ARPC1B Actin-related protein 2/3 complex subunit in Cavia porcellus

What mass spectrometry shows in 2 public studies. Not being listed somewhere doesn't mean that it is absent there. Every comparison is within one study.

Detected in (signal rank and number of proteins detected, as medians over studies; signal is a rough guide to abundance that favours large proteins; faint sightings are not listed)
- choroid: rank 320 of 6700 (1 study)
- sclera: rank 390 of 6100 (1 study)

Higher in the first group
- aortic constriction plus isoproterenol heart failure vs sham control — left ventricle free wall of guinea pig hearts — 1.5-fold (n=4)